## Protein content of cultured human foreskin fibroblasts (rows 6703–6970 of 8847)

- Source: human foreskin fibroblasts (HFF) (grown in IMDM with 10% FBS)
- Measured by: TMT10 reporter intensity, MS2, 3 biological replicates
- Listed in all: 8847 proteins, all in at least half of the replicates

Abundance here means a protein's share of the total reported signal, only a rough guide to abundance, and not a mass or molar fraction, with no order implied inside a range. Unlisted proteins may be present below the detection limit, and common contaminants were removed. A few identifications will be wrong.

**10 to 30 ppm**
- Alpha/beta hydrolase domain-containing protein 17B (ABHD17B)
- Disintegrin and metalloproteinase domain-containing protein 15 (ADAM15)
- Aftiphilin (AFTPH)
- Arf-GAP domain and FG repeat-containing protein 2 (AGFG2)
- LIM domain-containing protein ajuba (AJUBA)
- Adenylate kinase isoenzyme 6 (AK6)
- Akirin-2 (AKIRIN2)
- Succinate-semialdehyde dehydrogenase, mitochondrial (ALDH5A1)
- GDP-Man:Man(3)GlcNAc(2)-PP-Dol alpha-1,2-mannosyltransferase (ALG11)
- UDP-N-acetylglucosamine transferase subunit ALG14 (ALG14)
- Anaphase-promoting complex subunit 10 (ANAPC10)
- Ankyrin repeat domain-containing protein 10 (ANKRD10)
- AP-4 complex subunit mu-1 (AP4M1)
- Amyloid protein-binding protein 2 (APPBP2)
- AT-rich interactive domain-containing protein 4A (ARID4A)
- ADP-ribosylation factor-like protein 5A (ARL5A)
- Ecto-ADP-ribosyltransferase 5 (ART5)
- Astrotactin-2 (ASTN2)
- Cyclic AMP-dependent transcription factor ATF-1 (ATF1)
- Cyclic AMP-dependent transcription factor ATF-6 alpha (ATF6)
- Sodium/potassium-transporting ATPase subunit alpha-3 (ATP1A3)
- Serine/threonine-protein kinase ATR (ATR)
- N-acetyllactosaminide beta-1,3-N-acetylglucosaminyltransferase 2 (B3GNT2)
- Beta-1,4-galactosyltransferase 1 (B4GALT1)
- BBSome complex member BBS1 (BBS1)
- Protein PTHB1 (BBS9)
- Bcl-2-like protein 12 (BCL2L12)
- BET1-like protein (BET1L)
- Biotinidase (BTD)
- Uncharacterized protein C14orf119 (C14orf119)
- Mitochondrial protein C2orf69 (C2orf69)
- UPF0538 protein C2orf76 (C2orf76)
- Uncharacterized protein C9orf40 (C9orf40)
- CaM kinase-like vesicle-associated protein (CAMKV)
- Caspase recruitment domain-containing protein 11 (CARD11)
- Caspase-9 (CASP9)
- 3-oxoacyl-[acyl-carrier-protein] reductase (CBR4)
- Coiled-coil domain-containing protein 117 (CCDC117)
- Coiled-coil domain-containing protein 18 (CCDC18)
- Coiled-coil domain-containing protein 71 (CCDC71)
- G1/S-specific cyclin-D3 (CCND3)
- Cyclin-D1-binding protein 1 (CCNDBP1)
- Cdc42 effector protein 1 (CDC42EP1)
- Cell division cycle-associated protein 7 (CDCA7)
- Cyclin-dependent kinase-like 5 (CDKL5)
- CCAAT/enhancer-binding protein delta (CEBPD)
- Cadherin EGF LAG seven-pass G-type receptor 2 (CELSR2)
- Centrosomal AT-AC splicing factor (CENATAC)
- Cocaine esterase (CES2)
- Cilia- and flagella-associated protein 410 (CFAP410)
- Glutathione-specific gamma-glutamylcyclotransferase 2 (CHAC2)
- Chondroitin sulfate synthase 2 (CHPF)
- Carbohydrate sulfotransferase 3 (CHST3)
- Collagen alpha-1(XXVI) chain (COL26A1)
- COMM domain-containing protein 5 (COMMD5)
- Cytochrome c oxidase subunit 6A1, mitochondrial (COX6A1)
- Cytochrome c oxidase subunit 7B, mitochondrial (COX7B)
- Cyclic AMP-responsive element-binding protein 3-like protein 1 (CREB3L1)
- Ketimine reductase mu-crystallin (CRYM)
- CTD small phosphatase-like protein 2 (CTDSPL2)
- Beta-catenin-interacting protein 1 (CTNNBIP1)
- Cytoplasmic tRNA 2-thiolation protein 2 (CTU2)
- Copper homeostasis protein cutC homolog (CUTC)
- DENN domain-containing protein 11 (DENND11)
- Protein DENND6A (DENND6A)
- Desumoylating isopeptidase 1 (DESI1)
- Microprocessor complex subunit DGCR8 (DGCR8)
- Distal membrane-arm assembly complex protein 2 (DMAC2)
- Dynein axonemal light chain 1 (DNAL1)
- Diphthine methyltransferase (DPH7)
- Dipeptidyl peptidase 8 (DPP8)
- Dihydropyrimidine dehydrogenase [NADP(+)] (DPYD)
- Cytoplasmic dynein 2 light intermediate chain 1 (DYNC2LI1)
- Dynein light chain Tctex-type 3 (DYNLT3)
- E3 ubiquitin-protein ligase DZIP3 (DZIP3)
- Transcription factor E2F4 (E2F4)
- EEF1A lysine methyltransferase 4 (EEF1AKMT4/EEF1AKMT4-ECE2)
- ETS-related transcription factor Elf-2 (ELF2)
- Elongator complex protein 4 (ELP4)
- Beta-enolase (ENO3)
- Autotaxin (ENPP2)
- Bis(5'-adenosyl)-triphosphatase ENPP4 (ENPP4)
- ERI1 exoribonuclease 3 (ERI3)
- Exostosin-1 (EXT1)
- Coagulation factor XI (F11)
- Fas apoptotic inhibitory molecule 1 (FAIM)
- Protein FAM234A (FAM234A)
- F-box only protein 5 (FBXO5)
- FH2 domain-containing protein 1 (FHDC1)
- Fos-related antigen 2 (FOSL2)
- Forkhead box protein P1 (FOXP1)
- Tissue alpha-L-fucosidase (FUCA1)
- G2/M phase-specific E3 ubiquitin-protein ligase (G2E3)
- Growth arrest-specific protein 7 (GAS7)
- Guanine nucleotide-binding protein G(o) subunit alpha (GNAO1)
- G patch domain-containing protein 11 (GPATCH11)
- Retinoic acid-induced protein 3 (GPRC5A)
- Gasdermin-A (GSDMA)
- Polyamine deacetylase HDAC10 (HDAC10)
- Histone deacetylase 8 (HDAC8)
- Protein Hikeshi (HIKESHI)
- HLA class I histocompatibility antigen, B alpha chain (HLA-B)
- Little elongation complex subunit 1 (ICE1)
- Little elongation complex subunit 2 (ICE2)
- Inhibitor of growth protein 4 (ING4)
- Inositol polyphosphate multikinase (IPMK)
- Iron-sulfur cluster assembly 1 homolog, mitochondrial (ISCA1)
- Inositol 1,4,5-trisphosphate receptor-interacting protein (ITPRIP)
- Transcription factor JunB (JUNB)
- KAT8 regulatory NSL complex subunit 2 (KANSL2)
- Cysteine-rich protein 2-binding protein (KAT14)
- Uncharacterized protein KIAA0513 (KIAA0513)
- Laminin subunit alpha-2 (LAMA2)
- Laminin subunit gamma-2 (LAMC2)
- La-related protein 1B (LARP1B)
- Serine/threonine-protein kinase LATS1 (LATS1)
- Lipid droplet assembly factor 1 (LDAF1)
- Probable D-lactate dehydrogenase, mitochondrial (LDHD)
- Leukemia inhibitory factor receptor (LIFR)
- DNA ligase 4 (LIG4)
- Protein lin-54 homolog (LIN54)
- Leucine-rich repeat and immunoglobulin-like domain-containing nogo receptor-interacting protein 1 (LINGO1)
- Leucine-rich repeats and immunoglobulin-like domains protein 2 (LRIG2)
- Leucine-rich repeat protein 1 (LRR1)
- Volume-regulated anion channel subunit LRRC8E (LRRC8E)
- Limbic system-associated membrane protein (LSAMP)
- Microtubule-associated protein 1 light chain 3 alpha (MAP1LC3A)
- Mitogen-activated protein kinase kinase kinase kinase 2 (MAP4K2)
- MAPK-interacting and spindle-stabilizing protein-like (MAPK1IP1L)
- Microtubule-associated protein tau (MAPT)
- Acyl-coenzyme A thioesterase MBLAC2 (MBLAC2)
- Membrane-bound glycerophospholipid O-acyltransferase 2 (MBOAT2)
- MBT domain-containing protein 1 (MBTD1)
- Multiple coagulation factor deficiency protein 2 (MCFD2)
- Male-enhanced antigen 1 (MEA1)
- Mediator of RNA polymerase II transcription subunit 11 (MED11)
- Mediator of RNA polymerase II transcription subunit 17 (MED17)
- Mediator of RNA polymerase II transcription subunit 26 (MED26)
- Ras-related protein M-Ras (MRAS)
- rRNA methyltransferase 1, mitochondrial (MRM1)
- Large ribosomal subunit protein uL23m (MRPL23)
- Large ribosomal subunit protein mL42 (MRPL42)
- ATP synthase F(0) complex subunit a (MT-ATP6)
- NADH-ubiquinone oxidoreductase chain 5 (MT-ND5)
- Transcription termination factor 3, mitochondrial (MTERF3)
- Methionyl-tRNA formyltransferase, mitochondrial (MTFMT)
- Mitochondrial fission regulator 1 (MTFR1)
- N-acetylated-alpha-linked acidic dipeptidase 2 (NAALAD2)
- Nuclear receptor coactivator 7 (NCOA7)
- Necdin (NDN)
- Nectin-3 (NECTIN3)
- Nectin-4 (NECTIN4)
- Nuclear transcription factor Y subunit alpha (NFYA)
- Neuroligin-4, X-linked (NLGN4X/NLGN4Y)
- Nucleolar protein 12 (NOL12)
- Carboxyl-terminal PDZ ligand of neuronal nitric oxide synthase protein (NOS1AP)
- GATOR1 complex protein NPRL3 (NPRL3)
- Diphosphoinositol polyphosphate phosphohydrolase 1 (NUDT3)
- NTF2-related export protein 1 (NXT1)
- Metalloendopeptidase OMA1, mitochondrial (OMA1)
- Esterase OVCA2 (OVCA2)
- ATPase PAAT (PAAT)
- Pantothenate kinase 3 (PANK3)
- PCNA-interacting partner (PARPBP)
- Protocadherin gamma-A12 (PCDHGA12)
- mRNA (2'-O-methyladenosine-N(6)-)-methyltransferase (PCIF1)
- Peroxisomal trans-2-enoyl-CoA reductase (PECR)
- Pleckstrin homology domain-containing family F member 1 (PLEKHF1)
- Probable thioesterase PNKD (PNKD)
- Paraneoplastic antigen Ma1 (PNMA1)
- DNA polymerase subunit gamma-2 (POLG2)
- DNA-directed RNA polymerase III subunit RPC6 (POLR3F)
- Ribonuclease P/MRP protein subunit POP5 (POP5)
- Neurabin-1 (PPP1R9A)
- Protein prune homolog 2 (PRUNE2)
- Phosphatidylserine synthase 1 (PTDSS1)
- Prostate tumor-overexpressed gene 1 protein (PTOV1)
- Receptor-type tyrosine-protein phosphatase alpha (PTPRA)
- Receptor-type tyrosine-protein phosphatase S (PTPRS)
- tRNA pseudouridine(38/39) synthase (PUS3)
- Peroxisomal membrane protein 4 (PXMP4)
- Ras-related protein Rab-28 (RAB28)
- Ran guanine nucleotide release factor (RANGRF)
- Ras-related protein Rap-2a (RAP2A)
- Ras association domain-containing protein 7 (RASSF7)
- Retinol dehydrogenase 13 (RDH13)
- ATP-dependent DNA helicase Q4 (RECQL4)
- Arginine-glutamic acid dipeptide repeats protein (RERE)
- Retroelement silencing factor 1 (RESF1)
- RE1-silencing transcription factor (REST)
- RNA exonuclease 1 homolog (REXO1)
- Refilin-B (RFLNB)
- Ras and Rab interactor 3 (RIN3)
- Ribonuclease H2 subunit C (RNASEH2C)
- Protein salvador homolog 1 (SAV1)
- Lathosterol oxidase (SC5D)
- Signal peptide, CUB and EGF-like domain-containing protein 3 (SCUBE3)
- Selenoprotein W (SELENOW)
- Sentrin-specific protease 2 (SENP2)
- Secretion-regulating guanine nucleotide exchange factor (SERGEF)
- Histone-lysine N-methyltransferase SETMAR (SETMAR)
- Secreted frizzled-related protein 2 (SFRP2)
- SAGA-associated factor 29 (SGF29)
- Protein SHQ1 homolog (SHQ1)
- E3 ubiquitin-protein ligase SIAH1 (SIAH1)
- SID1 transmembrane family member 2 (SIDT2)
- Signal-induced proliferation-associated protein 1 (SIPA1)
- Signal-induced proliferation-associated 1-like protein 2 (SIPA1L2)
- Sulfate transporter (SLC26A2)
- Solute carrier family 2, facilitated glucose transporter member 10 (SLC2A10)
- High affinity copper uptake protein 1 (SLC31A1)
- Solute carrier family 35 member E1 (SLC35E1)
- Sodium/hydrogen exchanger 6 (SLC9A6)
- Guanine nucleotide exchange protein SMCR8 (SMCR8)
- Nonsense-mediated mRNA decay factor SMG5 (SMG5)
- Small integral membrane protein 26 (SMIM26)
- Snurportin-1 (SNUPN)
- Sorting nexin-16 (SNX16)
- Transcription factor Sp6 (SP6)
- Spindle and centriole-associated protein 1 (SPICE1)
- Single-stranded DNA-binding protein 3 (SSBP3)
- Suppressor of fused homolog (SUFU)
- Extracellular sulfatase Sulf-2 (SULF2)
- Synaptogyrin-1 (SYNGR1)
- Synaptotagmin-6 (SYT6)
- Transcriptional adapter 1 (TADA1)
- Transcription initiation factor TFIID subunit 11 (TAF11)
- Threonine--tRNA ligase 2, cytoplasmic (TARS3)
- TBC1 domain family member 20 (TBC1D20)
- TBC1 domain family member 8 (TBC1D8)
- Transcription factor 4 (TCF4)
- Terminal nucleotidyltransferase 5B (TENT5B)
- Transcription factor Dp-1 (TFDP1)
- Homeobox protein TGIF2 (TGIF2)
- Transmembrane protein 161B (TMEM161B)
- Tumor necrosis factor receptor superfamily member 1A (TNFRSF1A)
- Tumor necrosis factor receptor superfamily member 21 (TNFRSF21)
- Poly [ADP-ribose] polymerase tankyrase-1 (TNKS)
- Tubulin polyglutamylase complex subunit 1 (TPGS1)
- TRAF3-interacting protein 1 (TRAF3IP1)
- TNF receptor-associated factor 4 (TRAF4)
- tRNA (guanine(10)-N(2))-methyltransferase TRMT11 (TRMT11)
- tRNA selenocysteine 1-associated protein 1 (TRNAU1AP)
- tRNA-splicing endonuclease subunit Sen15 (TSEN15)
- Tetraspanin-14 (TSPAN14)
- E3 ubiquitin-protein ligase TTC3 (TTC3)
- Tubulin alpha-8 chain (TUBA8)
- Twinkle mtDNA helicase (TWNK)
- Ubiquitin-conjugating enzyme E2 B (UBE2B)
- Serine/threonine-protein kinase ULK1 (ULK1)
- Ubiquinol-cytochrome c reductase complex assembly factor 2 (UQCC2)
- Vesicle-associated membrane protein 2 (VAMP2)
- Vacuolar ATPase assembly protein VMA22 (VMA22)
- Intermembrane lipid transfer protein VPS13B (VPS13B)
- Actin-binding protein WASF3 (WASF3)
- WD repeat-containing protein 35 (WDR35)
- WD and tetratricopeptide repeats protein 1 (WDTC1)
- Protein Wnt-6 (WNT6)
- Protein KIBRA (WWC1)
- Xaa-Pro aminopeptidase 3 (XPNPEP3)
- Xylosyltransferase 1 (XYLT1)
- Transcriptional regulator Kaiso (ZBTB33)
- Zinc finger C4H2 domain-containing protein (ZC4H2)
- Zinc finger CCHC domain-containing protein 24 (ZCCHC24)
- Zinc finger CCHC domain-containing protein 9 (ZCCHC9)
- Zinc finger E-box-binding homeobox 1 (ZEB1)
- AN1-type zinc finger protein 2B (ZFAND2B)
- Zinc finger matrin-type protein 3 (ZMAT3)